# TIGR02647 family protein (PP_0181) in Pseudomonas putida

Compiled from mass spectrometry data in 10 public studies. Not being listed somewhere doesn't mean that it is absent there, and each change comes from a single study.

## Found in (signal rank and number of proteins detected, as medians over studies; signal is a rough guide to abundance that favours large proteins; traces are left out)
cultured cells | #910 of 2100 (9 studies, middle half 850 to 1000)

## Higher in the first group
gacA deletion vs parent strain — engineered Pseudomonas putida KT2440 strain 2162 cells — 3-fold (n=4)
evolved strain LSM1 vs parental strain JE3692, both in glucose minimal medium — cells of engineered Pseudomonas putida KT2440 strains — 2.9-fold (n=4)

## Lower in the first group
p-coumarate added to D-alanine and L-malate vs D-alanine and L-malate alone — engineered Pseudomonas putida KT2440 strain grown in M9 minimal medium — 2.7-fold (n=3)
isoprenol vs no isoprenol — Pseudomonas putida KT2440 strain HGL0496 cultured in M9 glucose medium — 5.8-fold (n=3)
isoprenol vs no isoprenol — Pseudomonas putida KT2440 strain HGL0500 cultured in M9 glucose medium — 5.8-fold (n=3)
isoprenol vs no isoprenol — Pseudomonas putida KT2440 strain HGL0638 cultured in M9 glucose medium — 4.7-fold (n=3)
isoprenol vs no isoprenol — Pseudomonas putida KT2440 strain HGL0640 cultured in M9 glucose medium — 2.8-fold (n=3)
24 h vs 8 h in deepwell plates — Pseudomonas putida KT2440 engineered strain 2595 — 1.6-fold (n=3)
48 h vs 8 h in deepwell plates — Pseudomonas putida KT2440 engineered strain 2595 — 1.6-fold (n=3)
48 h vs 8 h in tubes — Pseudomonas putida KT2440 engineered strain 2595 — 2.2-fold (n=3)
0.5 uM PQQ vs DMSO, start-phase culture — Pseudomonas putida KT2440 cells — 1.8-fold (n=4)
50 uM PQQ vs DMSO, start-phase culture — Pseudomonas putida KT2440 cells — 2.1-fold (n=4)